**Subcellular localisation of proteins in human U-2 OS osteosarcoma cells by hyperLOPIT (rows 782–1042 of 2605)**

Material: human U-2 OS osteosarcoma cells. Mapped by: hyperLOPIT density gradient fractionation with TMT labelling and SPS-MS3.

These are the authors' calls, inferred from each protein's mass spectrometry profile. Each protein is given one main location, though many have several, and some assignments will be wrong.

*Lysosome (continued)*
- FUCA2 Plasma alpha-L-fucosidase	annotated in UniProt as secreted
- GAA Lysosomal alpha-glucosidase
- GALC Galactocerebrosidase
- GALNS N-acetylgalactosamine-6-sulfatase
- GBA1 Lysosomal acid glucosylceramidase
- GGH Gamma-glutamyl hydrolase
- GLA Alpha-galactosidase A
- GLB1 Beta-galactosidase
- GNS N-acetylglucosamine-6-sulfatase
- GRN Progranulin
- HEXB Beta-hexosaminidase subunit beta
- HPSE Heparanase
- IDUA Alpha-L-iduronidase
- IFI30 Gamma-interferon-inducible lysosomal thiol reductase
- LAMP1 Lysosome-associated membrane glycoprotein 1
- LAMTOR2 Ragulator complex protein LAMTOR2
- LAMTOR3 Ragulator complex protein LAMTOR3
- LGMN Legumain
- LIFR Leukemia inhibitory factor receptor	annotated in UniProt as cell membrane and secreted
- MAN2B1 Lysosomal alpha-mannosidase
- MAN2B2 Epididymis-specific alpha-mannosidase	annotated in UniProt as secreted
- MANBA Beta-mannosidase
- NAGA Alpha-N-acetylgalactosaminidase
- NAGLU Alpha-N-acetylglucosaminidase
- NEU1 Sialidase-1
- NHLRC3 NHL repeat-containing protein 3	annotated in UniProt as secreted
- NPC1 NPC intracellular cholesterol transporter 1
- NPC2 NPC intracellular cholesterol transporter 2
- OSTM1 Osteopetrosis-associated transmembrane protein 1
- PI4K2A Phosphatidylinositol 4-kinase type 2-alpha
- PLA2G15 Lysosomal phospholipase A and acyltransferase
- PLBD2 Putative phospholipase B-like 2
- PLD3 5'-3' exonuclease PLD3
- PPT1 Palmitoyl-protein thioesterase 1
- PRCP Lysosomal Pro-X carboxypeptidase
- RNASET2 Ribonuclease T2
- RNF167 E3 ubiquitin-protein ligase RNF167
- SCARB2 Lysosome membrane protein 2
- SCPEP1 Retinoid-inducible serine carboxypeptidase	annotated in UniProt as secreted
- SGSH N-sulphoglucosamine sulphohydrolase
- SIAE Sialate O-acetylesterase
- SLC17A5 Sialin
- SMPD1 Sphingomyelin phosphodiesterase
- SPNS1 Protein spinster homolog 1
- STARD3 StAR-related lipid transfer protein 3
- STARD3NL STARD3 N-terminal-like protein
- TCIRG1 V-type proton ATPase 116 kDa subunit a 3
- TMEM106B Transmembrane protein 106B
- TPP1 Tripeptidyl-peptidase 1
- TTYH3 Protein tweety homolog 3	annotated in UniProt as cell membrane
- VAMP7 Vesicle-associated membrane protein 7

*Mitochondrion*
- AARS2 Alanine--tRNA ligase, mitochondrial
- AASS Alpha-aminoadipic semialdehyde synthase, mitochondrial
- ABAT 4-aminobutyrate aminotransferase, mitochondrial
- ABCB10 ATP-binding cassette sub-family B member 10, mitochondrial
- ABCB7 Iron-sulfur clusters transporter ABCB7, mitochondrial
- ABHD10 Palmitoyl-protein thioesterase ABHD10, mitochondrial
- ABHD11 sn-1-specific diacylglycerol lipase ABHD11
- ACAA2 3-ketoacyl-CoA thiolase, mitochondrial
- ACAD10 Acyl-CoA dehydrogenase family member 10
- ACAD8 Isobutyryl-CoA dehydrogenase, mitochondrial
- ACAD9 Complex I assembly factor ACAD9, mitochondrial
- ACADM Medium-chain specific acyl-CoA dehydrogenase, mitochondrial
- ACADS Short-chain specific acyl-CoA dehydrogenase, mitochondrial
- ACADSB Short/branched chain specific acyl-CoA dehydrogenase, mitochondrial
- ACAT1 Acetyl-CoA acetyltransferase, mitochondrial
- ACO2 Aconitate hydratase, mitochondrial
- ACOT13 Acyl-coenzyme A thioesterase 13
- ACOT9 Acyl-coenzyme A thioesterase 9, mitochondrial
- ACSF2 Medium-chain acyl-CoA ligase ACSF2, mitochondrial
- ACSF3 Malonate--CoA ligase ACSF3, mitochondrial
- ACSS3 Acyl-CoA synthetase short-chain family member 3, mitochondrial
- ADCK5 Uncharacterized aarF domain-containing protein kinase 5	annotated in UniProt as membrane
- AFG3L2 Mitochondrial inner membrane m-AAA protease component AFG3L2
- AGK Acylglycerol kinase, mitochondrial
- AIFM1 Apoptosis-inducing factor 1, mitochondrial
- AK2 Adenylate kinase 2, mitochondrial
- AK3 GTP:AMP phosphotransferase AK3, mitochondrial
- AK4 Adenylate kinase 4, mitochondrial
- ALDH1B1 Aldehyde dehydrogenase X, mitochondrial
- ALDH1L2 Mitochondrial 10-formyltetrahydrofolate dehydrogenase
- ALDH2 Aldehyde dehydrogenase, mitochondrial
- ALDH4A1 Delta-1-pyrroline-5-carboxylate dehydrogenase, mitochondrial
- ALDH5A1 Succinate-semialdehyde dehydrogenase, mitochondrial
- ALDH6A1 Methylmalonate-semialdehyde/malonate-semialdehyde dehydrogenase [acylating], mitochondrial
- ALDH7A1 Alpha-aminoadipic semialdehyde dehydrogenase
- APOOL MICOS complex subunit MIC27
- ARL10 ADP-ribosylation factor-like protein 10
- ARL6IP6 ADP-ribosylation factor-like protein 6-interacting protein 6	annotated in UniProt as nucleus
- ARMC1 Armadillo repeat-containing protein 1
- ARMCX1 Armadillo repeat-containing X-linked protein 1
- ARMCX2 Armadillo repeat-containing X-linked protein 2
- ARMCX3 Armadillo repeat-containing X-linked protein 3
- ATAD1 Outer mitochondrial transmembrane helix translocase
- ATAD3A ATPase family AAA domain-containing protein 3A
- ATP5F1A ATP synthase F(1) complex subunit alpha, mitochondrial
- ATP5F1B ATP synthase F(1) complex subunit beta, mitochondrial
- ATP5IF1 ATPase inhibitor, mitochondrial
- ATP5MC1 ATP synthase F(0) complex subunit C1, mitochondrial
- ATP5MK ATP synthase F(0) complex subunit k, mitochondrial
- ATP5PB ATP synthase peripheral stalk subunit b, mitochondrial
- ATP5PD ATP synthase peripheral stalk subunit d, mitochondrial
- ATP5PF ATP synthase peripheral stalk subunit F6, mitochondrial
- ATP5PO ATP synthase peripheral stalk subunit OSCP, mitochondrial
- ATPAF2 ATP synthase mitochondrial F1 complex assembly factor 2
- AUH Methylglutaconyl-CoA hydratase, mitochondrial
- BCAT2 Branched-chain-amino-acid aminotransferase, mitochondrial
- BCKDHA 2-oxoisovalerate dehydrogenase subunit alpha, mitochondrial
- BCKDHB 2-oxoisovalerate dehydrogenase subunit beta, mitochondrial
- BCKDK Branched-chain alpha-ketoacid dehydrogenase kinase
- BCS1L Mitochondrial chaperone BCS1
- BDH1 D-beta-hydroxybutyrate dehydrogenase, mitochondrial
- C1QBP Complement component 1 Q subcomponent-binding protein, mitochondrial
- C2orf69 Mitochondrial protein C2orf69
- C8orf82 UPF0598 protein C8orf82
- CARD19 Caspase recruitment domain-containing protein 19
- CARS2 Probable cysteine--tRNA ligase, mitochondrial
- CCDC127 Coiled-coil domain-containing protein 127
- CCDC51 Mitochondrial potassium channel
- CCDC90B Coiled-coil domain-containing protein 90B, mitochondrial
- CDK5RAP1 Mitochondrial tRNA methylthiotransferase CDK5RAP1
- CHCHD2 Coiled-coil-helix-coiled-coil-helix domain-containing protein 2
- CHCHD3 MICOS complex subunit MIC19
- CHCHD6 MICOS complex subunit MIC25
- CISD1 CDGSH iron-sulfur domain-containing protein 1
- CKMT1A Creatine kinase U-type, mitochondrial
- CLPB Mitochondrial disaggregase
- CLPP ATP-dependent Clp protease proteolytic subunit, mitochondrial
- CLPX ATP-dependent clpX-like chaperone, mitochondrial
- CLYBL Citramalyl-CoA lyase, mitochondrial
- CMC2 COX assembly mitochondrial protein 2 homolog
- COA3 Cytochrome c oxidase assembly factor 3 homolog, mitochondrial
- COA6 Cytochrome c oxidase assembly factor 6 homolog
- COA7 Cytochrome c oxidase assembly factor 7
- COMTD1 Catechol O-methyltransferase domain-containing protein 1	annotated in UniProt as membrane
- COQ3 Ubiquinone biosynthesis O-methyltransferase, mitochondrial
- COQ5 2-methoxy-6-polyprenyl-1,4-benzoquinol methylase, mitochondrial
- COQ6 Ubiquinone biosynthesis monooxygenase COQ6, mitochondrial
- COQ7 NADPH-dependent 3-demethoxyubiquinone 3-hydroxylase, mitochondrial
- COQ8B Atypical kinase COQ8B, mitochondrial
- COQ9 Ubiquinone biosynthesis protein COQ9, mitochondrial
- CORO7 Coronin-7	annotated in UniProt as Golgi and cytoplasmic vesicle
- COX15 Heme A synthase COX15
- COX4I1 Cytochrome c oxidase subunit 4 isoform 1, mitochondrial
- COX5A Cytochrome c oxidase subunit 5A, mitochondrial
- COX5B Cytochrome c oxidase subunit 5B, mitochondrial
- COX6B1 Cytochrome c oxidase subunit 6B1
- COX6C Cytochrome c oxidase subunit 6C
- COX7A2L Cytochrome c oxidase subunit 7A2-like, mitochondrial
- CPOX Oxygen-dependent coproporphyrinogen-III oxidase, mitochondrial
- CPS1 Carbamoyl-phosphate synthase [ammonia], mitochondrial
- CPT2 Carnitine O-palmitoyltransferase 2, mitochondrial
- CRYZ Quinone oxidoreductase	annotated in UniProt as cytoplasm
- CS Citrate synthase, mitochondrial
- CYB5R1 NADH-cytochrome b5 reductase 1	annotated in UniProt as membrane
- CYC1 Cytochrome c1, heme protein, mitochondrial
- CYCS Cytochrome c
- DAP3 Small ribosomal subunit protein mS29
- DARS2 Aspartate--tRNA ligase, mitochondrial
- DBT Lipoamide acyltransferase component of branched-chain alpha-keto acid dehydrogenase complex, mitochondrial
- DCXR L-xylulose reductase	annotated in UniProt as membrane
- DDX28 Probable ATP-dependent RNA helicase DDX28
- DECR1 2,4-dienoyl-CoA reductase [(3E)-enoyl-CoA-producing], mitochondrial
- DGLUCY D-glutamate cyclase, mitochondrial
- DGUOK Deoxyguanosine kinase, mitochondrial
- DHODH Dihydroorotate dehydrogenase (quinone), mitochondrial
- DHRS2 Dehydrogenase/reductase SDR family member 2, mitochondrial
- DHTKD1 2-oxoadipate dehydrogenase complex component E1
- DIABLO Diablo IAP-binding mitochondrial protein
- DLAT Dihydrolipoyllysine-residue acetyltransferase component of pyruvate dehydrogenase complex, mitochondrial
- DLD Dihydrolipoyl dehydrogenase, mitochondrial
- DLST Dihydrolipoyllysine-residue succinyltransferase component of 2-oxoglutarate dehydrogenase complex, mitochondrial
- DMAC2 Distal membrane-arm assembly complex protein 2
- DMAC2L ATP synthase subunit s, mitochondrial
- DNAJC11 DnaJ homolog subfamily C member 11
- DNAJC19 Mitochondrial import inner membrane translocase subunit TIM14
- EARS2 Nondiscriminating glutamyl-tRNA synthetase EARS2, mitochondrial
- ECH1 Delta(3,5)-Delta(2,4)-dienoyl-CoA isomerase, mitochondrial
- ECHS1 Enoyl-CoA hydratase, mitochondrial
- ECI1 Enoyl-CoA delta isomerase 1, mitochondrial
- ECSIT Evolutionarily conserved signaling intermediate in Toll pathway, mitochondrial
- EMD Emerin	annotated in UniProt as nucleus
- ERAL1 GTPase Era, mitochondrial
- ETFA Electron transfer flavoprotein subunit alpha, mitochondrial
- ETFB Electron transfer flavoprotein subunit beta
- ETFDH Electron transfer flavoprotein-ubiquinone oxidoreductase, mitochondrial
- ETHE1 Persulfide dioxygenase ETHE1, mitochondrial
- EXD2 Exonuclease 3'-5' domain-containing protein 2
- EXOG Nuclease EXOG, mitochondrial
- FAM136A Protein FAM136A
- FAM162A Protein FAM162A
- FAM210A Protein FAM210A
- FASTKD1 FAST kinase domain-containing protein 1, mitochondrial
- FASTKD2 FAST kinase domain-containing protein 2, mitochondrial
- FASTKD5 FAST kinase domain-containing protein 5, mitochondrial
- FDX1 Adrenodoxin, mitochondrial
- FDXR NADPH:adrenodoxin oxidoreductase, mitochondrial
- FECH Ferrochelatase, mitochondrial
- FH Fumarate hydratase, mitochondrial
- FLAD1 FAD synthase
- FOXRED1 FAD-dependent oxidoreductase domain-containing protein 1
- FUNDC2 FUN14 domain-containing protein 2
- FXN Frataxin, mitochondrial
- GADD45GIP1 Large ribosomal subunit protein mL64
- GATB Glutamyl-tRNA(Gln) amidotransferase subunit B, mitochondrial
- GATC Glutamyl-tRNA(Gln) amidotransferase subunit C, mitochondrial
- GATD3 Glutamine amidotransferase-like class 1 domain-containing protein 3, mitochondrial
- GCDH Glutaryl-CoA dehydrogenase, mitochondrial
- GCSH Glycine cleavage system H protein, mitochondrial
- GDAP1 Ganglioside-induced differentiation-associated protein 1
- GFER FAD-linked sulfhydryl oxidase ALR
- GFM1 Elongation factor G, mitochondrial
- GFM2 Ribosome-releasing factor 2, mitochondrial
- GHITM Growth hormone-inducible transmembrane protein
- GLUD1 Glutamate dehydrogenase 1, mitochondrial
- GLUD2 Glutamate dehydrogenase 2, mitochondrial
- GOT2 Aspartate aminotransferase, mitochondrial
- GPD2 Glycerol-3-phosphate dehydrogenase, mitochondrial
- GPT2 Alanine aminotransferase 2
- GPX1 Glutathione peroxidase 1
- GRPEL1 GrpE protein homolog 1, mitochondrial
- GRPEL2 GrpE protein homolog 2, mitochondrial
- GRSF1 G-rich sequence factor 1
- GTPBP10 GTP-binding protein 10	annotated in UniProt as nucleus and nucleolus
- GTPBP6 Putative GTP-binding protein 6
- GTPBP8 GTP-binding protein 8
- GUF1 Translation factor GUF1, mitochondrial
- GUK1 Guanylate kinase
- HADH Hydroxyacyl-coenzyme A dehydrogenase, mitochondrial
- HADHA Trifunctional enzyme subunit alpha, mitochondrial
- HADHB Trifunctional enzyme subunit beta, mitochondrial
- HARS2 Histidine--tRNA ligase, mitochondrial
- HAX1 HCLS1-associated protein X-1
- HCCS Holocytochrome c-type synthase
- HDHD5 Haloacid dehalogenase-like hydrolase domain-containing 5
- HIBADH 3-hydroxyisobutyrate dehydrogenase, mitochondrial
- HIBCH 3-hydroxyisobutyryl-CoA hydrolase, mitochondrial
- HINT2 Adenosine 5'-monophosphoramidase HINT2
- HK1 Hexokinase-1
- HMGCL Hydroxymethylglutaryl-CoA lyase, mitochondrial
- HSCB Iron-sulfur cluster co-chaperone protein HscB
- HSD17B10 3-hydroxyacyl-CoA dehydrogenase type-2
- HSD17B8 (3R)-3-hydroxyacyl-CoA dehydrogenase
- HSDL1 Inactive hydroxysteroid dehydrogenase-like protein 1
- HSDL2 Hydroxysteroid dehydrogenase-like protein 2
- HSPA9 Stress-70 protein, mitochondrial
- HSPD1 60 kDa heat shock protein, mitochondrial
- HSPE1 10 kDa heat shock protein, mitochondrial
- HTRA2 Serine protease HTRA2, mitochondrial
- IARS2 Isoleucine--tRNA ligase, mitochondrial
- IBA57 Iron-sulfur cluster assembly factor IBA57, mitochondrial
- IDH2 Isocitrate dehydrogenase [NADP], mitochondrial
- IDH3A Isocitrate dehydrogenase [NAD] subunit alpha, mitochondrial
- IDH3B Isocitrate dehydrogenase [NAD] subunit beta, mitochondrial
- IDH3G Isocitrate dehydrogenase [NAD] subunit gamma, mitochondrial
- ISCA2 Iron-sulfur cluster assembly 2 homolog, mitochondrial
- ISCU Iron-sulfur cluster assembly enzyme ISCU
- IVD Isovaleryl-CoA dehydrogenase, mitochondrial
- KGD4 Alpha-ketoglutarate dehydrogenase component 4
- L2HGDH L-2-hydroxyglutarate dehydrogenase, mitochondrial
- LACTB Serine beta-lactamase-like protein LACTB, mitochondrial